**Arabidopsis thaliana At1g41830 – SKU5-similar 6**

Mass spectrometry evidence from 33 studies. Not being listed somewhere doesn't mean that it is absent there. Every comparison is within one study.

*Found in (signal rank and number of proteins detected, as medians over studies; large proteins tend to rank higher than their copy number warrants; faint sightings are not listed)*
• root: #720 of 7100 (4 studies, 250 to 2100)
• shoot: #760 of 6000 (3 studies, 190 to 2000)
• leaf epidermis: #680 of 3700 (1 study)
• leaf epidermis (Arabidopsis thaliana with Fusarium graminearum): #710 of 3600 (1 study)
• seedling (Arabidopsis thaliana with Actinacidiphila bryophytorum): #650 of 2400 (1 study)
• seedling (Arabidopsis thaliana with Actinacidiphila cocklensis): #720 of 2400 (1 study)
• leaf: #1100 of 2800 (5 studies, 150 to 1900)
• rosette: #1300 of 3100 (4 studies, 590 to 1800)
• seedling: #1600 of 4700 (9 studies, middle half 770 to 1700)
• cultured cells: #1600 of 3500 (3 studies, 1500 to 3400)
• dry seed: #1700 of 2800 (1 study)
• whole plant: #2600 of 4600 (3 studies, 2400 to 3100)

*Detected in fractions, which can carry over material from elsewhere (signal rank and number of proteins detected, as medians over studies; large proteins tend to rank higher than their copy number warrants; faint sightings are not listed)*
• leaf, cell wall: #46 of 2300 (1 study)
• rosette, apoplast: #44 of 820 (1 study)
• hypocotyl, membranes: #230 of 910 (1 study)
• root, plasma membrane: #790 of 4800 (1 study)

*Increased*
• phosphate vs phosphite, in Arabidopsis thaliana suspension cell cultures: 1.7× (n=4)
• cold acclimation vs non-acclimated, in apoplastic cell wall-associated proteins extracted with CaCl2 from rosettes of Arabidopsis thaliana accession Col-0: 1.5× (n=4)

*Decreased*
• phosphite vs phosphate-starved, in Arabidopsis thaliana suspension cell cultures: 1.7× (n=4)
• carbon starvation vs control with carbon, in atg5 knockout, in Arabidopsis thaliana plants: 1.7× (n=4)
• nitrogen starvation vs control with nitrogen, in atg5 knockout, in Arabidopsis thaliana plants: quantified only in atg5 control (n=4)
• carbon starvation vs control with carbon, in atg7 knockout, in Arabidopsis thaliana plants: 1.6× (n=4)
• carbon starvation vs control with carbon, in atg8 nine-gene mutant, in Arabidopsis thaliana plants: 2× (n=4)
• nitrogen starvation vs control with nitrogen, in atg8 nine-gene mutant, in Arabidopsis thaliana plants: quantified only in atg8 control (n=4)